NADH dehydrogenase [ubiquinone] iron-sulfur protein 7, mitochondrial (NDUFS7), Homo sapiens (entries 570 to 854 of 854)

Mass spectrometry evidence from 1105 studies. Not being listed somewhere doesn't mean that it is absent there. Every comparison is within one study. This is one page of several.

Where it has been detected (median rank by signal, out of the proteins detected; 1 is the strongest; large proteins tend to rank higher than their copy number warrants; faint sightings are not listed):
- urothelial cells  #3600 of 7500 (1 study)
- JJN-3 cells  #3800 of 8400 (1 study)
- renal proximal tubular epithelial cells (Homo sapiens with BK polyomavirus)  #3600 of 7500 (1 study)
- foreskin fibroblasts  #3600 of 7200 (1 study)
- GAMG cells  #3500 of 7000 (2 studies, 2700 to 4300)
- pleura  #3100 of 5500 (1 study)
- pancreatic stellate cells  #2800 of 4200 (1 study)
- blood neutrophils  #2700 of 4200 (4 studies, 1800 to 3500)
- Hs 578T cells  #3200 of 5600 (2 studies, 2500 to 3900)
- limbal epithelial stem cells  #2700 of 4100 (1 study)
- 1321N1 cells  #4500 of 11000 (1 study)
- embryoid bodies  #3600 of 7200 (1 study)
- SK-MEL-239 cells  #2900 of 4700 (1 study)
- RC-K8 cells  #3800 of 7800 (1 study)
- aortic valve  #2700 of 3800 (1 study)
- urothelial cells (Homo sapiens with BK polyomavirus)  #3700 of 7500 (1 study)
- ovarian clear cell carcinoma cells  #3400 of 6100 (1 study)
- 451Lu cells  #2700 of 4000 (1 study)
- NCI-H292 cells  #3300 of 6000 (1 study)
- SU.86.86 cells  #3900 of 7900 (1 study)
- pelvis bone marrow  #3200 of 5500 (1 study)
- nasal mucosa  #2800 of 4000 (1 study)
- tumor pericytes  #3300 of 5600 (1 study)
- iPSC-derived neuronal cells  #3800 of 7600 (1 study)
- JeKo-1 cells  #3300 of 5500 (1 study)
- HUVEC-CS cells  #3400 of 5900 (1 study)
- RCC4 cells  #3500 of 6300 (1 study)
- SNU-423 cells  #3600 of 6600 (1 study)
- telencephalic organoids  #3500 of 5900 (1 study)
- Caco-2 cells (Homo sapiens with Severe acute respiratory syndrome coronavirus 2)  #3300 of 5200 (3 studies, 2700 to 5000)
- synovial membrane  #3800 of 7000 (1 study)
- colorectal cancer organoids  #3700 of 6300 (2 studies, 3500 to 3900)
- Hep3B2.1-7 cells  #3800 of 6600 (1 study)
- A549 cells (Homo sapiens with Severe acute respiratory syndrome coronavirus 2)  #3100 of 4500 (3 studies, 2100 to 4500)
- GP2d cells  #3700 of 6200 (1 study)
- cortical organoids  #3300 of 4900 (3 studies, 2400 to 3900)
- GSC456 glioblastoma stem cells  #3900 of 7000 (1 study)
- lymphoma cell lines  #4500 of 9100 (1 study)
- COR-L24 cells  #4300 of 8500 (1 study)
- stem cell-derived islets  #3200 of 4700 (1 study)
- MDA-MB-231-LM2 cells  #3500 of 5600 (1 study)
- TIG-3 cells  #3800 of 6700 (1 study)
- vertebra bone marrow  #3500 of 5400 (1 study)
- H4 cells  #3400 of 5100 (1 study)
- 1BR3-hTERT cells  #4100 of 7400 (1 study)
- LS1034 cells  #4300 of 7900 (1 study)
- cervical squamous cell carcinoma cells  #3900 of 6300 (1 study)
- luminal progenitor cells  #3800 of 5800 (1 study)
- choroid plexus organoids  #4000 of 6300 (1 study)
- OCI-Ly1 cells  #4500 of 7900 (1 study)
- MCF7 and T47D cells  #4400 of 7400 (1 study)
- testis  #3900 of 5700 (1 study)
- AsPC-1 cells  #4200 of 6700 (1 study)
- iPSC-derived retinal pigment epithelium  #4500 of 7600 (1 study)
- fibroblasts (Homo sapiens with human cytomegalovirus)  #4300 of 6600 (1 study)
- NALM-6 cells  #4800 of 8100 (1 study)
- cultured breast cell line  #4500 of 6900 (1 study)
- mesangial cells  #4500 of 6800 (1 study)
- D283 Med cells  #5400 of 9600 (1 study)
- BJ-5ta cells  #4500 of 6400 (1 study)
- lentoid bodies  #5200 of 8700 (1 study)
- SW1990 cells  #4700 of 7000 (1 study)

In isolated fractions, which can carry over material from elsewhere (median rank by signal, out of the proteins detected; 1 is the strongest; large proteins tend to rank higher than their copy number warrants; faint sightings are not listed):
- induced pluripotent stem cells, mitochondria-enriched membranes  #190 of 3300 (1 study)
- HCT116 cells, mitochondria  #200 of 2700 (1 study)
- substantia nigra, synaptosomes  #130 of 1100 (1 study)
- HEK293T cells, mitochondria  #220 of 2800 (3 studies, 77 to 380)
- HAP1 cells, mitochondria  #330 of 2700 (1 study)
- HEK293F cells, microsomes  #380 of 3500 (1 study)
- K562 cells, mitochondria insoluble fraction  #340 of 2700 (1 study)
- DOK cells, migrasomes  #310 of 2300 (1 study)
- kidney tubulointerstitium, cellular fraction  #310 of 2000 (1 study)
- skeletal muscle, mitochondria-enriched fraction  #230 of 1100 (1 study)
- glomerulus, cellular fraction  #340 of 2300 (1 study)
- SK-N-AS cells, plasma membrane  #490 of 4400 (1 study)
- lung, insoluble fraction  #290 of 1400 (1 study)
- REH cells, nucleus  #300 of 1400 (1 study)
- engineered vascular tissue, ECM-enriched extract (guanidine)  #730 of 7800 (1 study)
- K562 cells, mitochondria soluble fraction  #390 of 2200 (1 study)
- SH-SY5Y cells, cell surface  #410 of 2300 (1 study)
- K562 cells, mitochondria  #480 of 3100 (1 study)
- angular gyrus, Sarkosyl-soluble fraction  #560 of 4000 (1 study)
- HEK293 cells, polysome fractions 9-10  #490 of 2900 (1 study)
- SH-SY5Y cells, mitochondria  #510 of 3000 (1 study)
- AMO-1 cells, cell surface  #590 of 3400 (1 study)
- U2OS cells, mitochondria-enriched membranes  #640 of 3900 (1 study)
- SK-N-BE(2)-C cells, plasma membrane  #720 of 4900 (1 study)
- HEK293 cells, mitochondria  #600 of 3400 (5 studies, 110 to 820)
- IMR-90 cells, insoluble fraction  #900 of 7300 (1 study)
- engineered vascular tissue, soluble extract  #980 of 8100 (1 study)
- neuroblastoma xenograft, plasma membrane  #730 of 4300 (1 study)
- IMR-90 cells, soluble fraction  #960 of 7100 (1 study)
- retina, RIPA buffer extract  #780 of 4600 (1 study)
- HEK293 cells, exported nanoparticle-condensate complexes  #580 of 2500 (1 study)
- cerebral cortex, synaptoneurosomes  #870 of 5400 (1 study)
- U2OS cells, mitochondrial membranes  #740 of 3600 (1 study)
- MCF7 cells, membrane and organelle fraction  #530 of 1800 (1 study)
- cerebral cortex, sarkosyl-insoluble fraction  #550 of 1800 (1 study)
- myeloma plasma cells, cell surface  #580 of 2000 (1 study)
- iPSC-derived cardiac fibroblast matrix, decellularized extracellular matrix  #990 of 5700 (1 study)
- liver, low-speed pellet  #820 of 3600 (1 study)
- pancreatic cancer cell lines, nucleus  #740 of 2800 (1 study)
- brain white matter, myelin  #950 of 4600 (1 study)
- angular gyrus, sarkosyl-insoluble fraction  #1200 of 7500 (1 study)
- liver, microsomes  #890 of 3800 (1 study)
- NCI-H358 tumoroids, extracellular matrix extract  #720 of 2500 (1 study)
- fibroblasts, mitochondria-enriched membranes  #810 of 3100 (1 study)
- Kelly cells, plasma membrane  #870 of 3400 (1 study)
- HEK293F cells, nucleus  #1100 of 5100 (1 study)
- NLF cells, plasma membrane  #1000 of 4300 (1 study)
- retinal pigment epithelium, mitochondria-enriched fraction  #1000 of 4100 (1 study)
- NCCIT cells, membranes  #910 of 3400 (1 study)
- U2OS cells, chromatin  #1000 of 4100 (2 studies, 800 to 1200)
- glioblastoma cells, mitochondria-associated membranes  #1400 of 7500 (1 study)
- HCT116 cells, nucleus  #1100 of 4700 (1 study)
- L363 cells, cell surface  #880 of 3000 (1 study)
- IMR-5 cells, plasma membrane  #1100 of 4500 (1 study)
- cerebral cortex, microvessels  #1400 of 6100 (1 study)
- metastatic melanoma tissue, extracellular vesicles  #1600 of 6000 (1 study)
- foreskin fibroblasts, cytoplasm  #1600 of 5900 (1 study)

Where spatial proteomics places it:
- mitochondrion  U2OS cells, NCI-H1568 cells, NCI-H1975 cells, NCI-H2009 cells, NCI-H727 cells, Flp-In 293 cells, liver, HEK293 cells, SGBS adipocytes, THP-1 cells, iNeurons, iPSC-CMs, A549 cells

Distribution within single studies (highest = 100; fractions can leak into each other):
- SK-BR-3 cells 100, LCC2 cells 74, BT-549 cells 61, HCC1187 cells 60, down to HCC70 cells 45
- hepatocytes 100, Kupffer cells 23, liver sinusoidal endothelial cells 20, hepatic stellate cells 19
- HL-60 cells 100, MOLM-13 cells 76, MV4-11 cells 68, SIG-M5 cells 66, down to ML-2 cells 26
- TT cells 100, KYSE-270 cells 75, SU.86.86 cells 52, COR-L24 cells 41
- fractions of trophectoderm stem cells: nanovesicles 100
- SK-N-AS cells 100, HEK293T cells 81, CAL-33 cells 78, Jurkat cells 47
- HepG2 cells 100, SNU-387 cells 63, HuH-1 cells 60, Hep3B cells 60, down to HuH-6 cells 31
- K562 cells 100, NCI-H2030 cells 71, SK-MEL-2 cells 64, NCI-H1975 cells 62, down to MCF7 cells 38
- HPAC cells 100, AsPC-1 cells 26, MIA PaCa-2 cells 24, PANC-1 cells 20, down to Panc 10.05 cells 6
- HepG2 cells 100, SNU-387 cells 64, HuH-1 cells 60, Hep3B cells 60, down to Huh-6 cells 31
- A2780 cells 100, OVSAHO cells 85, JHOC-5 cells 75, IGROV1 cells 73, down to KURAMOCHI cells 32
- MCF10A cells 100, BT-549 cells 48, MDA-MB-231 cells 36
- fractions of MDA-MB-231 cells: motile vesicles 100, blebbisomes 73, large extracellular vesicles 19, small extracellular vesicles 1

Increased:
- 6 Gy irradiation (48 h) vs untreated, in PBRM1 knockout cells, in human 1BR3-hTERT immortalized fibroblasts: 1.4× (n=2)
- 4 Gy ionizing radiation vs unirradiated, both PRDX6 knockdown, in human A549 lung carcinoma cells: 1.7× (n=3)
- DZNep vs vehicle, mock-infected, in human A549-ACE2 cells: quantified only in mock DZNep (n=4)
- osteogenic induction for 14 days vs growth medium (day 0), mock control cells, in human ASC/TERT1 adipose-derived mesenchymal stem cells carrying an empty vector: 1.8× (n=3)
- adipogenic differentiation (14 days) vs undifferentiated, in human bone marrow-derived mesenchymal stromal cells expanded in culture: 2.6× (n=5)
- cortical organoids (IDMA medium) vs undifferentiated iPSCs, in 10-week cortical organoids differentiated from human induced pluripotent stem cells vs human induced pluripotent stem cells (UCLiOO017-A-1 line): quantified only in IDMA organoid (n=3)
- conversion into adipocyte-like cells vs non-converted fibroblasts, in normal human dermal fibroblasts cultured in vitro: 1.9× (n=6)
- rosiglitazone vs solvent control, in adipocytes differentiated in culture from stromal vascular fraction cells of human subcutaneous adipose tissue: 2.9× (n=7)
- BRG1 knockout after 8 months vs early time point, in human HCT116 colorectal cancer cells: 1.3× (n=2)
- AOX expression in COX6B1 knockout vs COX6B1 knockout, in human HEK293 cells: 1.8× (n=3)
- replicative senescent vs proliferative, both ATP-supplemented, in NP-40-insoluble fraction of human IMR90 lung fibroblasts: 1.6× (n=4)
- Ngn2-induced neurons (18 days) vs hiPSCs, in human hiPSC-derived Ngn2-induced neurons vs human hiPSCs: 3.7× (n=2)
- 9 days of differentiation vs undifferentiated iPSCs, in human iPSC-derived NGN2-induced glial-free excitatory neurons (igNeurons) differentiated from iPSCs: 1.9× (n=3)
- day 40 neurons vs undifferentiated iPSCs, in human iPSC-derived NGN2-induced glial-free excitatory neurons (igNeurons) differentiated from iPSCs: 3.3× (n=3)
- day 7 of neuronal induction vs undifferentiated iPSCs, in human iPSC-derived cells carrying doxycycline-inducible NGN2, cultured feeder-free: 2.4× (n=3)
- day 14 of neuronal induction vs undifferentiated iPSCs, in human iPSC-derived cells carrying doxycycline-inducible NGN2, cultured feeder-free: 2.7× (n=3)
- day 60 vs day 5 of maturation, wild type, in human iPSC-derived cardiomyocytes: 3.8× (n=3)
- day 60 vs day 5 of maturation, cTnC D65A mutant, in human iPSC-derived cardiomyocytes: 3.3× (n=3)
- day 5 vs day 0 of doxycycline-induced NGN3 differentiation, in human NGN3-inducible iPSC-derived neurons (NGN3m line) differentiated in culture: 2.5× (n=3)
- day 5 vs day 3 of doxycycline-induced NGN3 differentiation, in human NGN3-inducible iPSC-derived neurons (NGN3m line) differentiated in culture: 1.6× (n=3)
- day 13 of differentiation vs day 0 iPSCs, in human Ff-I01 iPSCs differentiated into hepatocyte-like cells in 2D culture: 1.4× (n=3)
- day 17 of differentiation vs day 0 iPSCs, in human Ff-I01 iPSCs differentiated into hepatocyte-like cells in 2D culture: 2.6× (n=2)
- day 21 of differentiation vs day 0 iPSCs, in human Ff-I01 iPSCs differentiated into hepatocyte-like cells in 2D culture: 2× (n=3)
- PMA vs untreated, in SNORD127-inactivated cells, in human K562 cells with SNORD127 gene inactivated: 2.1× (n=3)
- PMA vs untreated, in SNORD98-inactivated cells, in human K562 cells with SNORD98 gene inactivated: 1.6× (n=4)
- PMA vs untreated, in SNORD91A-inactivated cells, in human K562 cells with SNORD91A gene inactivated: 1.6× (n=4)
- imatinib-resistant ImR vs parental K562, both drug-free, in human K562 chronic myeloid leukemia cells and their imatinib-resistant derivative ImR: 1.4× (n=4)
- differentiation day 2 (48 h) vs proliferating myoblasts (day -1), in immortalized human KM155C25 skeletal muscle satellite cells: 1.4× (n=3)
- differentiation day 3 (72 h) vs proliferating myoblasts (day -1), in immortalized human KM155C25 skeletal muscle satellite cells: 1.4× (n=3)
- differentiation day 4 (96 h) vs proliferating myoblasts (day -1), in immortalized human KM155C25 skeletal muscle satellite cells: 1.5× (n=3)
- palbociclib (7 days) vs DMSO, in serum-containing medium, in human MDA-MB-231 breast cancer cells: 1.5× (n=2)
- palbociclib (7 days) vs DMSO, serum-free medium for the last 24 h, in human MDA-MB-231 breast cancer cells: 1.6× (n=3)
- E14 (1 µM, 18 h) vs DMSO, in human MM.1S multiple myeloma cells: 1.5× (n=4)
- IGF1 supplementation vs none, day 9 of differentiation, in primary human myotubes differentiated in culture from skeletal muscle myoblasts in serum-free medium: 1.7× (n=4)
- IGF1 supplementation vs none, day 10 of differentiation, in primary human myotubes differentiated in culture from skeletal muscle myoblasts in serum-free medium: 1.5× (n=4)
- day 10 vs day 1 of differentiation, without IGF1, in primary human myotubes differentiated in culture from skeletal muscle myoblasts in serum-free medium: 2.5× (n=4)
- day 10 vs day 1 of differentiation, with IGF1, in primary human myotubes differentiated in culture from skeletal muscle myoblasts in serum-free medium: 3.9× (n=4)
- day 59 duct-like organoids vs day 13 pancreatic progenitors, in pancreatic cells differentiated in vitro from human embryonic stem cell line HUES8: 1.9× (n=3)
- 5 uM brequinar (24 h) vs DMSO, in human PaTu-8988T pancreatic cancer cells: 1.4× (n=3)
- retinoic acid in 10% FBS for 6 days vs undifferentiated, in human SH-SY5Y neuroblastoma cells: 2.1× (n=3)
- differentiation for 10 days vs undifferentiated, wild type, in human SH-SY5Y neuroblastoma cells: 1.5× (n=3)
- long-term endurance training vs untrained, in men, in vastus lateralis skeletal muscle of adult men: 1.4× (n=9)
- long-term endurance training vs untrained, in women, in vastus lateralis skeletal muscle of adult women: 1.3× (n=8)
- SW620 vs SW480 cells, in human SW620 colorectal adenocarcinoma cells vs human SW480 colorectal adenocarcinoma cells: 1.8× (n=3)
- day 60 vs day 40, in intact dorsal forebrain-enriched telencephalic organoids grown from human H9 embryonic stem cells: 1.4× (n=3)
- MVA infection (12 h) vs mock-infected (12 h), in PMA-differentiated human THP-1 macrophages: 1.4× (n=2)
- MVA infection with cytosine arabinoside (12 h) vs mock-infected (12 h), in PMA-differentiated human THP-1 macrophages: 1.5× (n=2)
- temozolomide for 6 days vs untreated, in human U251 glioblastoma cells under continuous temozolomide treatment: 1.6× (n=5)

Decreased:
- PRDX6 knockdown vs control siRNA, in human A549 lung carcinoma cells: 2.7× (n=3)
- Crohn's disease affected area vs control, in ascending colon biopsies from pediatric patients: 1.9× (n=32)
- HIV-1 and SARS-CoV-2 co-infection vs mock, in primary human brain astrocytes cultured from healthy cortical tissue: 1.3× (n=3)
- EBV infection (2 days) vs uninfected, in primary B cells isolated from human peripheral blood and cultured: 1.4× (n=3)
- EBV infection (4 days) vs uninfected, in primary B cells isolated from human peripheral blood and cultured: 1.5× (n=3)
- EBV infection (7 days) vs uninfected, in primary B cells isolated from human peripheral blood and cultured: 1.5× (n=3)
- EBV infection (14 days) vs uninfected, in primary B cells isolated from human peripheral blood and cultured: 1.4× (n=3)
- EBV infection (28 days) vs uninfected, in primary B cells isolated from human peripheral blood and cultured: 1.5× (n=3)
- paraquat (100 µM, 24 h) vs untreated, in primary human brain microvascular endothelial cells: 3.7× (n=3)
- BT-549 triple-negative breast cancer cells vs non-tumorigenic MCF-10A cells, in human BT-549 breast cancer cells vs human MCF-10A breast epithelial cells: 2× (n=9)
- IMT1 (48 h) vs untreated, in cultured human cancer cells: 1.5× (n=5)
- IMT1 (96 h) vs untreated, in cultured human cancer cells: 1.6× (n=5)
- day 43 vs day 0 of differentiation, in human cerebral organoids derived from stem cells: 1.5× (n=4)
- day 70 vs day 0 of differentiation, in human cerebral organoids derived from stem cells: 1.5× (n=4)
- day 120 vs day 0 of differentiation, in human cerebral organoids derived from stem cells: 1.6× (n=4)
- primary colorectal cancer tumour vs normal colon tissue, in formalin-fixed paraffin-embedded tissue from colorectal cancer patients: 1.7× (n=16)
- STM METTL3 inhibitor vs DMSO, in secreted proteins in conditioned medium of cultured human cells: 1.6× (n=4)
- GC7 vs untreated, in human DU145 prostate cancer cells: 2.8× (n=3)
- Melissa officinalis extract (375 µg/ml, 48 h) vs vehicle control, in human HCT116 colorectal carcinoma cells: 1.6× (n=3)
- MRPS27 knockout vs wild type, in human HEK293 cells: 3× (n=4)
- GTPBP8 knockout vs wild type, in mitochondria isolated from human HEK293 cells: 3.1× (n=3)
- COX6B1 knockout vs wild type, in human HEK293 cells: 3× (n=3)
- ATP5F1B knockout vs wild type, in human HEK293 cells: 1.9× (n=3)
- SDHA knockout vs control, in human HEK293 cells: 1.6× (n=3)
- NDUFAF4 knockout vs wild type, in human HEK293T cells: 3.4× (n=3)
- NDUFB10 knockout vs wild type, in human HEK293T cells: 1.6× (n=3)
- NDUFS2 knockout vs wild type, in human HEK293T cells: 4.7× (n=3)
- HNF4A DNA-binding domain deletion vs wild type, at day 9, in hepatic progenitor cells (day 9 of differentiation) derived from human embryonic stem cells: 1.8× (n=4)
- HNF4A DNA-binding domain deletion vs wild type, at day 16, in immature hepatocytes (day 16 of differentiation) derived from human embryonic stem cells: 2.4× (n=4)
- elesclomol with CuCl2 vs vehicle (DMSO), in human HT-1080 fibrosarcoma cells: 1.7× (n=3)
- ATP6V1E1 knockdown vs non-targeting control, in lysosomes isolated by Lyso-IP from human K562 CRISPRi cells (total lysosomal extract): 1.5× (n=3)
- polyomavirus BK nephropathy vs stable graft function control, in formalin-fixed paraffin-embedded kidney transplant biopsies from patients: 2.8× (n=5, technical repeats)
- day 34 vs day 22 of differentiation, in kidney organoids differentiated from human induced pluripotent stem cells: 1.5× (n=3)
- hepatocellular carcinoma tumor vs adjacent non-tumor tissue, in liver tissue from patients with hepatocellular carcinoma: 1.7× (n=124)
- Melbourne Medium vs conventional DMEM, both in 2D culture, in human MDA-MB-231 breast cancer cells: 2× (n=4)
- TR-57 (150 nM, 48 h) vs DMSO vehicle, in human MDA-MB-231 triple-negative breast cancer cells: 6.2× (n=11)
- MDA-MB-231 triple-negative breast cancer cells vs non-tumorigenic MCF-10A cells, in human MDA-MB-231 breast cancer cells vs human MCF-10A breast epithelial cells: 2.8× (n=9)
- doxycycline-induced EWSR1-FLI1 knockdown vs untreated, in human MHH-ES-1 Ewing sarcoma cells with doxycycline-inducible EWSR1-FLI1 shRNA: 1.6× (n=3)
- BCL2 inhibitor (72 h) vs DMSO, in human high-grade serous ovarian cancer cells: 2× (n=3)
- STAU1 knockdown vs control, in human RD embryonal rhabdomyosarcoma cells: 1.6× (n=3)
- day 8 vs day 0 of neuronal induction, 2D culture, in human ReNcell neural stem cells differentiated into neurons: 1.5× (n=2)
- day 18 vs day 0 of neuronal induction, 2D culture, in human ReNcell neural stem cells differentiated into neurons: 1.5× (n=2)
- 12 h after enzymatic dissociation vs undissociated monolayer, in human induced pluripotent stem cell-derived retinal pigment epithelium monolayers: 1.3× (n=3)
- 48 h after enzymatic dissociation vs undissociated monolayer, in human induced pluripotent stem cell-derived retinal pigment epithelium monolayers: 1.5× (n=3)
- 50 nM IMP1088 for 18 h vs DMSO, in membrane protein fraction (Triton X-114 detergent phase) of human SHEP21N neuroblastoma cells: 1.7× (n=3)
- temozolomide for 21 days vs untreated, in human U251 glioblastoma cells under continuous temozolomide treatment: 1.6× (n=5)
- H2O2 (60 min) vs untreated, in chromatin fraction of human U2OS cells: 1.9× (n=4)
- reconditioning with whole blood vs decellularized, in tissue-engineered human veins: 1.6× (n=15)

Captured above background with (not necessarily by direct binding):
- FLAG-SPSB1 pull-down vs empty vector pull-down, in anti-FLAG pull-downs from human 293FT cells: quantified only in SPSB1 bait (n=4)
- FLAG-PLIN5 pull-down vs FLAG-β-Gal pull-down, in anti-FLAG pull-downs from human AC16 cardiomyocytes: 5× (n=3)
- FLAG-PLIN5(Δ461-463) pull-down vs FLAG-β-Gal pull-down, in anti-FLAG pull-downs from human AC16 cardiomyocytes: 2.9× (n=3)
- COX4-Flag pull-down vs COA7 knockout control, in anti-FLAG pull-downs from human cultured cells: 6.1× (n=3)
- TMEM126A-Flag pull-down vs wild-type control, digitonin, in anti-FLAG pull-downs from human cultured cells: 8.5× (n=3)
- NDUFAF5-HA pull-down vs mock, in anti-HA pull-downs from cultured human cells: quantified only in NDUFAF5-HA (n=5)
- NDUFA9 pull-down vs mitochondrial-targeted control, empty vector, DMSO, in streptavidin pull-downs of mitochondrial fractions from human cultured cells expressing TurboID (BF) fusions: 3× (n=3)
- TXNDC15-GFP pull-down vs control IP, in GFP pull-downs from human cultured epithelial cells: 4.7× (n=2)
- PIH1D1 BioID vs EGFP BioID, with FBS, in streptavidin pull-downs of BioID-labelled proteins from human Flp-In T-REx 293 cells: quantified only in PIH1D1 FBS (n=3)
- RPAP3 BioID vs EGFP BioID, with FBS, in streptavidin pull-downs of BioID-labelled proteins from human Flp-In T-REx 293 cells: quantified only in RPAP3 FBS (n=3)
- UXT BioID vs EGFP BioID, with FBS, in streptavidin pull-downs of BioID-labelled proteins from human Flp-In T-REx 293 cells: quantified only in UXT FBS (n=3)
- wild-type GCase pull-down vs empty vector control, in anti-FLAG pull-downs from human Flp-In T-REx HEK293 cells inducibly expressing V5-FLAG-tagged GCase or empty vector: 4.4× (n=2)
- E326K GCase pull-down vs empty vector control, in anti-FLAG pull-downs from human Flp-In T-REx HEK293 cells inducibly expressing V5-FLAG-tagged GCase or empty vector: 4.9× (n=2)
- L444P GCase pull-down vs empty vector control, in anti-FLAG pull-downs from human Flp-In T-REx HEK293 cells inducibly expressing V5-FLAG-tagged GCase or empty vector: 5.5× (n=2)
- FLAG-SFXN4 pull-down vs control pull-down, in anti-FLAG pull-downs from human HEK293 cells: 7.9× (n=3)
- COX4-FLAG pull-down vs untagged control, in anti-FLAG pull-downs from human HEK293 cells: 2.5× (n=3)
- MTS-APEX2 labelling pull-down vs negative control, in streptavidin pull-downs of biotin-labelled proteins from human HEK293 cells expressing mitochondrial matrix-targeted APEX2: 23× (n=3)
- NDUFAB1-FLAG pull-down vs wild-type control pull-down, in anti-FLAG pull-downs from human HEK293T cells: 6.9× (n=3)
- BirA*-LSD1 pull-down vs BirA*-NLS, in streptavidin pull-downs from human HEK293T cells transiently expressing BirA* fusion proteins: 2.3× (n=3)
- HDAC1-BirA* pull-down vs BirA*-NLS, in streptavidin pull-downs from human HEK293T cells transiently expressing BirA* fusion proteins: 2.4× (n=3)
- BirA*-PHF21A pull-down vs BirA*-NLS, in streptavidin pull-downs from human HEK293T cells transiently expressing BirA* fusion proteins: 3.3× (n=3)
- PSMA4-BirA* pull-down vs BirA* alone, in streptavidin pull-downs from human HEK293T (Flp-In T-REx 293) cells with tetracycline-induced expression of the biotin ligase BirA*, grown with biotin: 2.4× (n=4)
- Af1521 beads vs empty beads, with macrodomain 1 mutant PARP14 expressed, in Af1521 macrodomain pull-downs from human HEK293T cells expressing YFP-PARP14 vs empty control-bead pull-downs from human HEK293T cells expressing YFP-PARP14: 2.1× (n=5, technical repeats)
- TurboID::SQSTM1 pull-down vs TurboID alone, in streptavidin pull-downs of biotinylated proteins from human HEK-293T cells transduced with lentiviral constructs: 4.3× (n=4)
- Flag-p62 pull-down vs empty vector pull-down, in anti-Flag pull-downs from human HEK293T cells: quantified only in Flag-p62 (n=3)
- APEX2-lamin A fusion vs free APEX2, in streptavidin pull-downs of biotinylated proteins from live human HEK293T cells expressing APEX2 constructs: 2.2× (n=4)
- AFG3L2-His pull-down vs cells without His-tagged bait, in anti-His pull-downs from human HEK293T Flp-In T-REx cells after DSP cross-linking and digitonin lysis: 4.9× (n=4)
- AFG3L2 E408Q-His pull-down vs cells without His-tagged bait, in anti-His pull-downs from human HEK293T Flp-In T-REx cells after DSP cross-linking and digitonin lysis: 3.4× (n=4)
- HA-PEAK3 pull-down vs empty vector pull-down, no EGF, in anti-HA pull-downs from human MCF-10A cells: quantified only in PEAK3 no EGF (n=3)
- NDP52 IP vs control IP, both irradiated, in human Group 3 medulloblastoma cells: 2.4× (n=3)
- STAT1-TurboID vs TurboID-GFP, both with IFN-α2 for 20 min, in streptavidin pull-downs of biotinylated proteins from human MRC-5/hTERT lung fibroblasts expressing TurboID fusions: quantified only in STAT1 20 min (n=3)
- StcE E447D pull-down vs unenriched lysate, in StcE E447D mucin pull-downs from human OVCAR-3 ovarian cancer cell lysate vs human OVCAR-3 ovarian cancer cell lysate: 28× (n=3)
- HA-FLAG-CCNF pull-down vs HA-FLAG-TBC1D7 pull-down, in anti-HA pull-downs from human SH-SY5Y cells stably expressing HA-FLAG-tagged proteins: quantified only in CCNF bait (n=3)
- HA-Ub-PA probe pull-down vs no-probe control, in anti-HA pull-downs from human SH-SY5Y neuroblastoma cell lysates: 2.6× (n=2)

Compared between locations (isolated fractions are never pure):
- density fraction 4 (endo-lysosomal-enriched EVs) vs fraction 1 (plasma membrane-enriched EVs), in extracellular vesicles isolated by density gradient from postmortem brain tissue of individuals with Alzheimer's disease: 2.6× higher (n=8)
- density fraction 7 (mitochondria-enriched EVs) vs fraction 4 (endo-lysosomal-enriched EVs), in extracellular vesicles isolated by density gradient from postmortem brain tissue of individuals with Alzheimer's disease: 9.7× higher (n=8)
- density fraction 8 vs fraction 1, in extracellular vesicles isolated by density gradient from postmortem brain tissue of individuals with Alzheimer's disease: 39× higher (n=5)
- membrane/organelle fraction vs cytosol, resting cells, in Homo sapiens CD4+ T cells: 4.5× higher (n=3)
- nucleus vs cytoplasm in mock-infected cells, in Homo sapiens cultured cells: 5.2× higher (n=4)
- epithelium overlying fibroblastic foci vs IPF alveoli, in laser-capture microdissected formalin-fixed lung tissue from humans: 2× higher (n=11)
- foreskin fibroblasts vs H9 embryonic stem cells, in Homo sapiens: 1.4× higher (n=3)
- nuclear fraction vs cytoplasmic fraction, in Homo sapiens HEK293F cells: 4.2× higher (n=4)
- hepatic stellate cells vs hepatocytes, in Homo sapiens: 4.1× lower (n=3)
- HepG2 cells vs PH5CH hepatocytes, in Homo sapiens: 2.3× higher (n=3)
- hiPS cells vs HEK293 cells, both carrying inducible KRAB-dCas9, in Homo sapiens: 20× lower (n=3)
- KURAMOCHI vs OVSAHO cells, in Homo sapiens: 2.7× lower (n=6)
- KURAMOCHI vs NIHOVCAR3 cells, in Homo sapiens: 2.3× lower (n=6)
- KURAMOCHI vs CAOV3 cells, in Homo sapiens: 1.6× lower (n=6)
- CD44-negative GLAST-negative oligodendrocyte-like cells vs CD44-positive GLAST-positive astrocyte-like cells, in sorted cells of the IDH1-mutant astrocytoma-derived line LGG275 after growth factor withdrawal: 1.6× higher (n=3)
- liver sinusoidal endothelial cells vs hepatocytes, in Homo sapiens: 4.1× lower (n=3)
- MoVes vs small EVs, in extracellular vesicles from human MDA-MB-231 breast cancer cells: 95× higher (n=3)
- hSYN1::dTomato+ neurons vs SOX2::EGFP+ progenitors at day 40, in Homo sapiens: 1.8× higher (n=3)
- hSYN1::dTomato+ neurons vs SOX2::EGFP+ progenitors at day 60, in Homo sapiens: 1.5× higher (n=3)
- hSYN1::dTomato+ neurons vs SOX2::EGFP+ progenitors at day 90, in Homo sapiens: 1.8× higher (n=3)
- extruded nanovesicles vs whole cell lysate, in Homo sapiens trophectoderm stem cells: quantified only in Extruded NVs (n=5)
- white matter vs cortex in control brain, in laser-microdissected formalin-fixed post-mortem human brain tissue: 2.7× lower (n=3)